## HIS4 (Histidine biosynthesis trifunctional protein), Candida albicans

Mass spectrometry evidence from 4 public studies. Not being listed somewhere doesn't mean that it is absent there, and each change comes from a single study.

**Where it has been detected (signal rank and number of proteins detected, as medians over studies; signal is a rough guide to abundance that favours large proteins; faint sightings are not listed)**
- cultured cells  rank 460 of 3600 (3 studies, 380 to 1200)
- bone marrow-derived macrophages (Mus musculus with Candida albicans)  rank 2000 of 9300 (1 study)

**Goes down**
- Spider medium vs YNB minimal medium, in Candida albicans SC5314 cells: 2.4× (n=4)